## DG 36:1

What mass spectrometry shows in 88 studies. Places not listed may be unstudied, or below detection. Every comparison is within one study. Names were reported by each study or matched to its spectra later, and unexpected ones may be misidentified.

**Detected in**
- blood plasma (Homo sapiens) | 16 studies
- liver (Mus musculus) | 9 studies
- blood serum (Homo sapiens) | 5 studies
- blood plasma (Mus musculus) | 5 studies
- head (Drosophila melanogaster) | 3 studies
- feces (Homo sapiens) | 3 studies
- retina (Mus musculus) | 3 studies
- sciatic nerve (Mus musculus) | 3 studies
- breast cancer cell lines (Homo sapiens) | 2 studies
- kidney cancer cell lines (Homo sapiens) | 2 studies
- liver cancer cell lines (Homo sapiens) | 2 studies
- prostate cancer cell lines (Homo sapiens) | 2 studies
- stomach cancer cell lines (Homo sapiens) | 2 studies
- thyroid cancer cells (Homo sapiens) | 2 studies
- urinary tract cancer cells (Homo sapiens) | 2 studies
- Huh-7 Lok cells (Homo sapiens) | 2 studies
- subcutaneous adipose tissue (Homo sapiens) | 2 studies
- liver (Homo sapiens) | 2 studies
- kidney (Mus musculus) | 2 studies
- skeletal muscle (Mus musculus) | 2 studies
- cerebral cortex (Mus musculus) | 2 studies
- lung airways (Mus musculus) | 2 studies
- heart (Mus musculus) | 2 studies
- blood plasma (Rattus norvegicus) | 2 studies
- feces (microbial community with Homo sapiens) | 2 studies
- eggs (Aedes albopictus) | 1 study
- fruit (Fragaria x ananassa) | 1 study
- autonomic ganglia cancer cell lines (Homo sapiens) | 1 study
- biliary tract cancer cell lines (Homo sapiens) | 1 study
- bone cancer cell lines (Homo sapiens) | 1 study
- central nervous system cancer cell lines (Homo sapiens) | 1 study
- endometrium cancer cell lines (Homo sapiens) | 1 study
- haematopoietic and lymphoid cancer cell lines (Homo sapiens) | 1 study
- large intestine cancer cell lines (Homo sapiens) | 1 study
- lung cancer cell lines (Homo sapiens) | 1 study
- esophagus cancer cell lines (Homo sapiens) | 1 study
- ovary cancer cell lines (Homo sapiens) | 1 study
- pancreas cancer cell lines (Homo sapiens) | 1 study
- pleura cancer cell lines (Homo sapiens) | 1 study
- salivary gland cancer cell lines (Homo sapiens) | 1 study
- skin cancer cell lines (Homo sapiens) | 1 study
- soft tissue cancer cell lines (Homo sapiens) | 1 study
- upper aerodigestive tract cancer cell lines (Homo sapiens) | 1 study
- Huh7 cells (Homo sapiens) | 1 study
- GSC 8-11 cells (Homo sapiens) | 1 study
- pancreatic cyst fluid (Homo sapiens) | 1 study
- skeletal muscle (Homo sapiens) | 1 study
- muscle (Homo sapiens) | 1 study
- AML cell lines (Homo sapiens) | 1 study
- B-cell ALL cell lines (Homo sapiens) | 1 study
- B-cell lymphoma cell lines (Homo sapiens) | 1 study
- CML cell lines (Homo sapiens) | 1 study
- Ewing sarcoma cell lines (Homo sapiens) | 1 study
- T-cell ALL cell lines (Homo sapiens) | 1 study
- T-cell lymphoma cell lines (Homo sapiens) | 1 study
- bile duct cancer cell lines (Homo sapiens) | 1 study
- chondrosarcoma cell lines (Homo sapiens) | 1 study
- colorectal cancer cell lines (Homo sapiens) | 1 study
- endometrial cancer cell lines (Homo sapiens) | 1 study
- esophageal cancer cell lines (Homo sapiens) | 1 study
- giant cell tumor cells (Homo sapiens) | 1 study
- glioma cells (Homo sapiens) | 1 study
- other leukemia cell lines (Homo sapiens) | 1 study
- NSCLC cell lines (Homo sapiens) | 1 study
- small cell lung cancer cells (Homo sapiens) | 1 study
- Burkitt lymphoma cell lines (Homo sapiens) | 1 study
- diffuse large B-cell lymphoma cell lines (Homo sapiens) | 1 study
- Hodgkin lymphoma cell lines (Homo sapiens) | 1 study
- medulloblastoma cell lines (Homo sapiens) | 1 study
- melanoma cell lines (Homo sapiens) | 1 study
- mesothelioma cell lines (Homo sapiens) | 1 study
- multiple myeloma cells (Homo sapiens) | 1 study
- neuroblastoma cell lines (Homo sapiens) | 1 study
- osteosarcoma cell lines (Homo sapiens) | 1 study
- ovarian cancer cell lines (Homo sapiens) | 1 study
- pancreatic cancer cell lines (Homo sapiens) | 1 study
- soft tissue sarcoma cells (Homo sapiens) | 1 study
- upper aerodigestive cancer cells (Homo sapiens) | 1 study
- K562 cells (Homo sapiens) | 1 study
- visceral adipose tissue (Homo sapiens) | 1 study
- prostate (Homo sapiens) | 1 study
- 22Rv1 cells (Homo sapiens) | 1 study
- BE(2) cells (Homo sapiens) | 1 study
- CHLA-122 cells (Homo sapiens) | 1 study
- CHLA-15 cells (Homo sapiens) | 1 study
- hepatocytes (Homo sapiens) | 1 study
- HCT116 cells (Homo sapiens) | 1 study
- brain organoids (Homo sapiens) | 1 study
- stool (Homo sapiens) | 1 study
- HEK293T cells (Homo sapiens) | 1 study
- thyroid (Homo sapiens) | 1 study
- aortic valve (Homo sapiens) | 1 study
- frontal cortex (Homo sapiens) | 1 study
- Hep3B cells (Homo sapiens) | 1 study
- glioblastoma stem cells (Homo sapiens) | 1 study
- leaf (Lactuca sativa) | 1 study
- proximal small intestine (Mus musculus) | 1 study
- distal small intestine (Mus musculus) | 1 study
- dorsal root ganglion (Mus musculus) | 1 study
- macrophages (Mus musculus) | 1 study
- epididymal adipose tissue (Mus musculus) | 1 study
- cecum (Mus musculus) | 1 study
- cecum (Mus musculus with Bacteroides thetaiotaomicron) | 1 study
- ear skin (Mus musculus) | 1 study
- blood serum (Mus musculus) | 1 study
- feces (Mus musculus) | 1 study
- cerebrum (Mus musculus) | 1 study
- CD4+ T cells (Mus musculus) | 1 study
- portal vein plasma (Mus musculus) | 1 study
- cecal contents (Mus musculus) | 1 study
- supraspinatus muscle (Rattus norvegicus) | 1 study
- distal colon (Rattus norvegicus) | 1 study
- colon (Rattus norvegicus) | 1 study
- intestinal neoplasm (Rattus norvegicus) | 1 study
- liver (Rattus norvegicus) | 1 study
- fruit (Solanum lycopersicum) | 1 study

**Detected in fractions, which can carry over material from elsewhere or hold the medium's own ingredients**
- corpus luteum, lipid droplets (Bos taurus) | 1 study
- frontal cortex, extracellular vesicles (Homo sapiens) | 1 study
- cultured cells, culture medium (Veillonella parvula) | 1 study

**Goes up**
- tricuspid aortic valve tissue from female patients with fibro-calcific aortic valve disease; calcific vs mildly diseased section: 2.2× (n=6)
- tricuspid aortic valve tissue from male patients with fibro-calcific aortic valve disease; calcific vs mildly diseased section: 2.1× (n=8)
- bicuspid aortic valve tissue from female patients with fibro-calcific aortic valve disease; calcific vs mildly diseased section: 2.9× (n=4)
- bicuspid aortic valve tissue from male patients with fibro-calcific aortic valve disease; calcific vs mildly diseased section: 2.2× (n=4)
- blood plasma of mice; db/db diabetic vs db/m control: 2.6× (n=5)
- plasma of C57BL/6J mice from Jackson Laboratory; high-fat diet with placebo vs chow diet: 3.4× (n=3)
- plasma of 129S6/SvEvTac mice from Taconic Farms; high-fat diet with placebo vs chow diet: 3.2× (n=4)
- blood plasma of rats fed a high-fat diet; after meal vs before meal, high-fat diet: 3.1× (n=10)
- blood plasma of rats fed a high-fat diet vs blood plasma of rats fed a low-fat control diet; high-fat diet vs low-fat control diet, before meal: 2.5× (n=10)
- blood plasma of rats fed a high-fat diet vs blood plasma of rats fed a low-fat control diet; high-fat diet vs low-fat control diet, after meal: 4.7× (n=10)
- cerebral cortex of male C57BL/6J mice; aged (112 weeks) vs young (8 weeks): 1.6× (n=5)
- Veillonella parvula cells grown anaerobically in SK medium; lactate plus nitrate vs lactate alone: 4.3× (n=3)
- Veillonella parvula cells grown anaerobically in SK medium; lactate plus nitrate vs nitrate alone: 2.2× (n=3)
- dorsal root ganglia of male C57BL/6 mice; diet reversal to 10% fat vs continued high-fat diet, at 24 weeks: 1.5× (n=10)
- stool of healthy adult volunteers; vegan diet vs omnivore diet: 2.4× (n=8)
- feces of infants and young children; age 6 months vs birth: 3.7× (n=40)
- feces of infants and young children; age 24 months vs birth: 3.3× (n=40)
- human RKI1 patient-derived glioblastoma stem cells; CMPD1 (25 µM, 14 days) persister cells vs untreated parent cells: 1.8× (n=3)
- heart of 75-day-old mice; high fat diet vs control diet, in CHCHD10 S55L heterozygous mice: 1.9× (n=8)
- cultured primary human hepatocytes; fatty acid-enriched medium vs untreated: 5× (n=4)
- liver of adult male C57BL/6 mice; high-fat diet for mother and offspring vs control diet for both: 2.2× (n=4)

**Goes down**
- plasma of obese postmenopausal breast cancer survivors on the Ornish diet weight-loss program; 6 months vs baseline on the Ornish diet: 1.7× (n=10)
- blood plasma of male C57BL/6 mice; high-fat diet vs control diet, at 16 weeks: 1.6× (n=10)
- blood plasma of healthy adult volunteers; vegan diet vs omnivore diet, day 5: 2.1× (n=9)
- blood plasma of Ldlr-/- mice fed a high-fat diet enriched in trans unsaturated fatty acids; myriocin vs no myriocin, both on trans-unsaturated high-fat diet: 4.8× (n=10)
- serum of adult mice; fasted vs fed in TgL mice after tamoxifen: 1.6× (n=4)
- in vitro differentiated CD4+ T cells from wild-type C57BL/6 mice; Th17 conditions vs no added cytokines, wild type: 2× (n=3)
- human K562 cells; 1000 nM methotrexate (24 h) vs vehicle: 1.7× (n=10)
- liver of male C57BL/6J mice; aged (112 weeks) vs young (8 weeks): 1.6× (n=5)
- liver of Ldlr-/- mice; myriocin vs no myriocin, both on trans-fatty-acid high-fat diet: 1.6× (n=10)
- left supraspinatus muscle of rats; 10 days after rotator cuff tear vs before tear: 1.9× (n=5)

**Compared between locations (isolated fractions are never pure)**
- Homo sapiens; liver vs pancreas cancer cell lines: 1.6× higher (n=25)